## LECT2 (Leukocyte cell derived chemotaxin 2), Equus caballus

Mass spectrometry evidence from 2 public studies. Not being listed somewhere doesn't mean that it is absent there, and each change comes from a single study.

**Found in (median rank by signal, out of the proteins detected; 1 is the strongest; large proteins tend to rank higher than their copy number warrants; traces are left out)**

• articular cartilage	no. 170 of 3000 (1 study)
• deep digital flexor tendon	no. 1400 of 3900 (1 study)
• superficial digital flexor tendon	no. 1800 of 4600 (1 study)

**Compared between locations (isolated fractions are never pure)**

• deep digital flexor tendon vs common digital extensor tendon [Equus caballus]: 4.2x higher (n=19)
• superficial digital flexor tendon vs common digital extensor tendon [Equus caballus]: 2.7x higher (n=19)